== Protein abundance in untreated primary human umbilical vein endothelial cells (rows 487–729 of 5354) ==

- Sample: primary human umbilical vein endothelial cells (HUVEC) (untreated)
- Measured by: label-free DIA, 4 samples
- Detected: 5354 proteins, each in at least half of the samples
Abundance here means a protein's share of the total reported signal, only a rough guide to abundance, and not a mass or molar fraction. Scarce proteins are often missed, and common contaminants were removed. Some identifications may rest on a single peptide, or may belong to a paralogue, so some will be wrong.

487. ANXA3, Annexin A3; 390 ppm
488. CLTA, Clathrin light chain A; 390 ppm
489. DHX9, ATP-dependent RNA helicase A; 390 ppm
490. PGRMC2, Membrane-associated progesterone receptor component 2; 390 ppm
491. ATP12A, Potassium-transporting ATPase alpha chain 2; 390 ppm
492. PPP2R1A, Serine/threonine-protein phosphatase 2A 65 kDa regulatory subunit A alpha isoform; 390 ppm
493. EHD3, EH domain-containing protein 3; 390 ppm
494. ARL6IP5, PRA1 family protein 3; 390 ppm
495. ACLY, ATP-citrate synthase; 390 ppm
496. PAICS, Bifunctional phosphoribosylaminoimidazole carboxylase/phosphoribosylaminoimidazole succinocarboxamide synthetase; 380 ppm
497. DYNC1H1, Cytoplasmic dynein 1 heavy chain 1; 380 ppm
498. CAPZA2, F-actin-capping protein subunit alpha-2; 380 ppm
499. SYNCRIP, Heterogeneous nuclear ribonucleoprotein Q; 380 ppm
500. VAPA, Vesicle-associated membrane protein-associated protein A; 380 ppm
501. CRIP2, Cysteine-rich protein 2; 380 ppm
502. PDLIM1, PDZ and LIM domain protein 1; 380 ppm
503. SOD1, Superoxide dismutase [Cu-Zn]; 380 ppm
504. RPS17, Small ribosomal subunit protein eS17; 380 ppm
505. TRMT5, tRNA (guanine(37)-N(1))-methyltransferase; 380 ppm
506. IPO5, Importin-5; 370 ppm
507. NACA, Nascent polypeptide-associated complex subunit alpha, muscle-specific form; 370 ppm
508. HNRNPF, Heterogeneous nuclear ribonucleoprotein F; 370 ppm
509. ARPC3, Actin-related protein 2/3 complex subunit 3; 370 ppm
510. CALD1, Caldesmon; 370 ppm
511. MBNL1, Muscleblind-like protein 1; 370 ppm
512. SCARB2, Lysosome membrane protein 2; 370 ppm
513. UQCRC1, Cytochrome b-c1 complex subunit 1, mitochondrial; 370 ppm
514. SNRPB, Small nuclear ribonucleoprotein-associated proteins B and B'; 370 ppm
515. STT3A, Dolichyl-diphosphooligosaccharide--protein glycosyltransferase subunit STT3A; 370 ppm
516. CYCS, Cytochrome c; 370 ppm
517. RAC1, Ras-related C3 botulinum toxin substrate 1; 370 ppm
518. PMPCA, Mitochondrial-processing peptidase subunit alpha; 370 ppm
519. SEC61A1, Protein transport protein Sec61 subunit alpha isoform 1; 370 ppm
520. CSTB, Cystatin-B; 370 ppm
521. PSMB1, Proteasome subunit beta type-1; 360 ppm
522. HM13, Signal peptide peptidase; 360 ppm
523. BLM, RecQ-like DNA helicase BLM; 360 ppm
524. PSMB6, Proteasome subunit beta type-6; 360 ppm
525. TMED9, Transmembrane emp24 domain-containing protein 9; 360 ppm
526. KHDRBS1, KH domain-containing, RNA-binding, signal transduction-associated protein 1; 360 ppm
527. HMGB1, High mobility group protein B1; 360 ppm
528. UBE2N, Ubiquitin-conjugating enzyme E2 N; 360 ppm
529. STAT1, Signal transducer and activator of transcription 1-alpha/beta; 360 ppm
530. PRMT1, Protein arginine N-methyltransferase 1; 360 ppm
531. USP14, Ubiquitin carboxyl-terminal hydrolase 14; 360 ppm
532. GPX1, Glutathione peroxidase 1; 360 ppm
533. TCAF1, TRPM8 channel-associated factor 1; 360 ppm
534. UBR4, E3 ubiquitin-protein ligase UBR4; 350 ppm
535. SSR1, Translocon-associated protein subunit alpha; 350 ppm
536. SNU13, NHP2-like protein 1; 350 ppm
537. SEC31A, Protein transport protein Sec31A; 350 ppm
538. RPS21, Small ribosomal subunit protein eS21; 350 ppm
539. SLC25A6, ADP/ATP translocase 3; 350 ppm
540. AKAP14, A-kinase anchor protein 14; 350 ppm
541. PSMA3, Proteasome subunit alpha type-3; 350 ppm
542. CLIC4, Chloride intracellular channel protein 4; 350 ppm
543. KCTD12, BTB/POZ domain-containing protein KCTD12; 350 ppm
544. CD9, CD9 antigen; 350 ppm
545. SYNJ2, Synaptojanin-2; 340 ppm
546. NPLOC4, Nuclear protein localization protein 4 homolog; 340 ppm
547. CAPZB, F-actin-capping protein subunit beta; 340 ppm
548. HDLBP, Vigilin; 340 ppm
549. CCT5, T-complex protein 1 subunit epsilon; 340 ppm
550. PPP1CA, Serine/threonine-protein phosphatase PP1-alpha catalytic subunit; 340 ppm
551. TPR, Nucleoprotein TPR; 340 ppm
552. HMGB2, High mobility group protein B2; 340 ppm
553. MATR3, Matrin-3; 340 ppm
554. ITGA6, Integrin alpha-6; 340 ppm
555. VPS26A, Vacuolar protein sorting-associated protein 26A; 340 ppm
556. ARFGEF2, Brefeldin A-inhibited guanine nucleotide-exchange protein 2; 340 ppm
557. DPYSL2, Dihydropyrimidinase-related protein 2; 340 ppm
558. TPT1, Translationally-controlled tumor protein; 340 ppm
559. HP1BP3, Heterochromatin protein 1-binding protein 3; 340 ppm
560. AHCY, Adenosylhomocysteinase; 340 ppm
561. DST, Dystonin; 340 ppm
562. SLC25A22, Mitochondrial glutamate carrier 1; 330 ppm
563. ATP6V1A, V-type proton ATPase catalytic subunit A; 330 ppm
564. TUBGCP2, Gamma-tubulin complex component 2; 330 ppm
565. LRPPRC, Leucine-rich PPR motif-containing protein, mitochondrial; 330 ppm
566. PSMC4, 26S proteasome regulatory subunit 6B; 330 ppm
567. WDR64, WD repeat-containing protein 64; 330 ppm
568. GLO1, Lactoylglutathione lyase; 330 ppm
569. SEC61G, Protein transport protein Sec61 subunit gamma; 330 ppm
570. NDUFS3, NADH dehydrogenase [ubiquinone] iron-sulfur protein 3, mitochondrial; 330 ppm
571. NME9, Thioredoxin domain-containing protein 6; 330 ppm
572. DAD1, Dolichyl-diphosphooligosaccharide--protein glycosyltransferase subunit DAD1; 330 ppm
573. LAP3, Cytosol aminopeptidase; 330 ppm
574. RPS27, Small ribosomal subunit protein eS27; 330 ppm
575. ST13, Hsc70-interacting protein; 330 ppm
576. TXNRD1, Thioredoxin reductase 1, cytoplasmic; 330 ppm
577. VDAC3, Non-selective voltage-gated ion channel VDAC3; 330 ppm
578. SRP14, Signal recognition particle 14 kDa protein; 330 ppm
579. TARS1, Threonine--tRNA ligase 1, cytoplasmic; 330 ppm
580. ARPC5, Actin-related protein 2/3 complex subunit 5; 320 ppm
581. DNM1L, Dynamin-1-like protein; 320 ppm
582. RARS1, Arginine--tRNA ligase, cytoplasmic; 320 ppm
583. PAPSS2, Bifunctional 3'-phosphoadenosine 5'-phosphosulfate synthase 2; 320 ppm
584. FLNC, Filamin-C; 320 ppm
585. NARS1, Asparagine--tRNA ligase, cytoplasmic; 320 ppm
586. PSMA6, Proteasome subunit alpha type-6; 320 ppm
587. RPL34, Large ribosomal subunit protein eL34; 320 ppm
588. HK1, Hexokinase-1; 320 ppm
589. GLRX3, Glutaredoxin-3; 320 ppm
590. DDX21, Nucleolar RNA helicase 2; 320 ppm
591. U2AF2, Splicing factor U2AF 65 kDa subunit; 320 ppm
592. CLCN7, H(+)/Cl(-) exchange transporter 7; 320 ppm
593. SNRPD2, Small nuclear ribonucleoprotein Sm D2; 320 ppm
594. PSMA7, Proteasome subunit alpha type-7; 320 ppm
595. FHL2, Four and a half LIM domains protein 2; 320 ppm
596. AIFM1, Apoptosis-inducing factor 1, mitochondrial; 320 ppm
597. ANLN, Anillin; 320 ppm
598. ETF1, Eukaryotic peptide chain release factor subunit 1; 320 ppm
599. MYOF, Myoferlin; 320 ppm
600. ZNF235, Zinc finger protein 235; 320 ppm
601. ATP5PO, ATP synthase peripheral stalk subunit OSCP, mitochondrial; 320 ppm
602. RPN2, Dolichyl-diphosphooligosaccharide--protein glycosyltransferase subunit 2; 320 ppm
603. SEC23A, Protein transport protein Sec23A; 310 ppm
604. CPSF6, Cleavage and polyadenylation specificity factor subunit 6; 310 ppm
605. ATP5F1C, ATP synthase F(1) complex subunit gamma, mitochondrial; 310 ppm
606. HADHA, Trifunctional enzyme subunit alpha, mitochondrial; 310 ppm
607. EIF2S2, Eukaryotic translation initiation factor 2 subunit 2; 310 ppm
608. MACF1, Microtubule-actin cross-linking factor 1, isoforms 1/2/3/4/5; 310 ppm
609. COPZ1, Coatomer subunit zeta-1; 310 ppm
610. TLN1, Talin-1; 310 ppm
611. SEPTIN2, Septin-2; 310 ppm
612. SNRNP70, U1 small nuclear ribonucleoprotein 70 kDa; 310 ppm
613. DDX39A, ATP-dependent RNA helicase DDX39A; 310 ppm
614. FER, Tyrosine-protein kinase Fer; 310 ppm
615. EIF3G, Eukaryotic translation initiation factor 3 subunit G; 310 ppm
616. OSBP2, Oxysterol-binding protein 2; 310 ppm
617. SAR1B, Small COPII coat GTPase SAR1B; 310 ppm
618. SRI, Sorcin; 310 ppm
619. ATP5MF, ATP synthase F(0) complex subunit f, mitochondrial; 300 ppm
620. MAPK1, Mitogen-activated protein kinase 1; 300 ppm
621. SSB, Lupus La protein; 300 ppm
622. G6PD, Glucose-6-phosphate 1-dehydrogenase; 300 ppm
623. EZR, Ezrin; 300 ppm
624. DSTN, Destrin; 300 ppm
625. NOMO3, BOS complex subunit NOMO3; 300 ppm
626. NAP1L4, Nucleosome assembly protein 1-like 4; 300 ppm
627. PSMC5, 26S proteasome regulatory subunit 8; 300 ppm
628. NES, Nestin; 300 ppm
629. PIR, Pirin; 300 ppm
630. RALY, RNA-binding protein Raly; 300 ppm
631. SF3B3, Splicing factor 3B subunit 3; 300 ppm
632. CSRP1, Cysteine and glycine-rich protein 1; 300 ppm
633. YWHAH, 14-3-3 protein eta; 300 ppm
634. CNOT6L, CCR4-NOT transcription complex subunit 6-like; 300 ppm
635. CNPY3, Protein canopy homolog 3; 300 ppm
636. TMEM63B, Mechanosensitive cation channel TMEM63B; 300 ppm
637. IARS1, Isoleucine--tRNA ligase, cytoplasmic; 300 ppm
638. RCC2, Protein RCC2; 300 ppm
639. IQGAP1, Ras GTPase-activating-like protein IQGAP1; 300 ppm
640. NEDD8, Ubiquitin-like protein NEDD8; 300 ppm
641. TYMP, Thymidine phosphorylase; 300 ppm
642. ATP5PD, ATP synthase peripheral stalk subunit d, mitochondrial; 290 ppm
643. PDLIM2, PDZ and LIM domain protein 2; 290 ppm
644. AKR1A1, Aldo-keto reductase family 1 member A1; 290 ppm
645. SUMO3, Small ubiquitin-related modifier 3; 290 ppm
646. USP8, Ubiquitin carboxyl-terminal hydrolase 8; 290 ppm
647. CYBC1, Cytochrome b-245 chaperone 1; 290 ppm
648. G3BP1, Ras GTPase-activating protein-binding protein 1; 290 ppm
649. PSMD4, 26S proteasome non-ATPase regulatory subunit 4; 290 ppm
650. PHACTR2, Phosphatase and actin regulator 2; 290 ppm
651. IARS2, Isoleucine--tRNA ligase, mitochondrial; 290 ppm
652. MTHFD1, C-1-tetrahydrofolate synthase, cytoplasmic; 290 ppm
653. PSMA2, Proteasome subunit alpha type-2; 290 ppm
654. VTA1, Vacuolar protein sorting-associated protein VTA1 homolog; 290 ppm
655. RPL36A, Large ribosomal subunit protein eL42; 290 ppm
656. ICAM2, Intercellular adhesion molecule 2; 280 ppm
657. ERCC5, DNA excision repair protein ERCC-5; 280 ppm
658. RALA, Ras-related protein Ral-A; 280 ppm
659. ECE1, Endothelin-converting enzyme 1; 280 ppm
660. GIMAP4, GTPase IMAP family member 4; 280 ppm
661. YBX3, Y-box-binding protein 3; 280 ppm
662. SNRPE, Small nuclear ribonucleoprotein E; 280 ppm
663. MSH5, MutS protein homolog 5; 280 ppm
664. HLA-A, HLA class I histocompatibility antigen, A alpha chain; 280 ppm
665. PDLIM7, PDZ and LIM domain protein 7; 280 ppm
666. ITGA5, Integrin alpha-5; 280 ppm
667. RNPS1, RNA-binding protein with serine-rich domain 1; 280 ppm
668. ATMIN, ATM interactor; 280 ppm
669. DDT, D-dopachrome decarboxylase; 280 ppm
670. RUVBL1, RuvB-like 1; 280 ppm
671. TMED10, Transmembrane emp24 domain-containing protein 10; 280 ppm
672. HSPH1, Heat shock protein 105 kDa; 280 ppm
673. SDHB, Succinate dehydrogenase [ubiquinone] iron-sulfur subunit, mitochondrial; 280 ppm
674. VAV2, Guanine nucleotide exchange factor VAV2; 280 ppm
675. DCTN4, Dynactin subunit 4; 280 ppm
676. LMAN2, Vesicular integral-membrane protein VIP36; 280 ppm
677. SEC22B, Vesicle-trafficking protein SEC22b; 280 ppm
678. PSMA4, Proteasome subunit alpha type-4; 280 ppm
679. KARS1, Lysine--tRNA ligase; 280 ppm
680. EIF4B, Eukaryotic translation initiation factor 4B; 270 ppm
681. MAPRE1, Microtubule-associated protein RP/EB family member 1; 270 ppm
682. COPG1, Coatomer subunit gamma-1; 270 ppm
683. BUB3, Mitotic checkpoint protein BUB3; 270 ppm
684. AP2A1, AP-2 complex subunit alpha-1; 270 ppm
685. COPS4, COP9 signalosome complex subunit 4; 270 ppm
686. THRAP3, Thyroid hormone receptor-associated protein 3; 270 ppm
687. NAPA, Alpha-soluble NSF attachment protein; 270 ppm
688. ACAT1, Acetyl-CoA acetyltransferase, mitochondrial; 270 ppm
689. PNP, Purine nucleoside phosphorylase; 270 ppm
690. MAPK1IP1L, MAPK-interacting and spindle-stabilizing protein-like; 270 ppm
691. IFIT5, Interferon-induced protein with tetratricopeptide repeats 5; 270 ppm
692. ARPC1B, Actin-related protein 2/3 complex subunit 1B; 270 ppm
693. SHFL, Shiftless antiviral inhibitor of ribosomal frameshifting protein; 270 ppm
694. RBBP7, Histone-binding protein RBBP7; 270 ppm
695. HNRNPAB, Heterogeneous nuclear ribonucleoprotein A/B; 270 ppm
696. AP2M1, AP-2 complex subunit mu; 270 ppm
697. ETFB, Electron transfer flavoprotein subunit beta; 270 ppm
698. SART1, U4/U6.U5 tri-snRNP-associated protein 1; 270 ppm
699. GNS, N-acetylglucosamine-6-sulfatase; 270 ppm
700. PLOD1, Procollagen-lysine,2-oxoglutarate 5-dioxygenase 1; 270 ppm
701. UBE2L3, Ubiquitin-conjugating enzyme E2 L3; 270 ppm
702. STT3B, Dolichyl-diphosphooligosaccharide--protein glycosyltransferase subunit STT3B; 270 ppm
703. STAU2, Double-stranded RNA-binding protein Staufen homolog 2; 270 ppm
704. CCT6B, T-complex protein 1 subunit zeta-2; 260 ppm
705. ATP5ME, ATP synthase F(0) complex subunit e, mitochondrial; 260 ppm
706. VPS35, Vacuolar protein sorting-associated protein 35; 260 ppm
707. CACYBP, Calcyclin-binding protein; 260 ppm
708. BZW1, eIF5-mimic protein 2; 260 ppm
709. COLGALT1, Procollagen galactosyltransferase 1; 260 ppm
710. SF3B2, Splicing factor 3B subunit 2; 260 ppm
711. GPS1, COP9 signalosome complex subunit 1; 260 ppm
712. NAMPT, Nicotinamide phosphoribosyltransferase; 260 ppm
713. MAT2A, S-adenosylmethionine synthase isoform type-2; 260 ppm
714. ERP44, Endoplasmic reticulum resident protein 44; 260 ppm
715. ARCN1, Coatomer subunit delta; 260 ppm
716. APMAP, Adipocyte plasma membrane-associated protein; 260 ppm
717. PSMD14, 26S proteasome non-ATPase regulatory subunit 14; 260 ppm
718. TPD52L2, Tumor protein D54; 260 ppm
719. ARPC2, Actin-related protein 2/3 complex subunit 2; 260 ppm
720. BMS1, Ribosome biogenesis protein BMS1 homolog; 260 ppm
721. CYFIP1, Cytoplasmic FMR1-interacting protein 1; 260 ppm
722. PSMC3, 26S proteasome regulatory subunit 6A; 260 ppm
723. SECISBP2, Selenocysteine insertion sequence-binding protein 2; 260 ppm
724. CAND1, Cullin-associated NEDD8-dissociated protein 1; 260 ppm
725. DNAJB4, DnaJ homolog subfamily B member 4; 260 ppm
726. RANBP1, Ran-specific GTPase-activating protein; 260 ppm
727. CAPN1, Calpain-1 catalytic subunit; 260 ppm
728. CORO1C, Coronin-1C; 260 ppm
729. BAX, Apoptosis regulator BAX; 260 ppm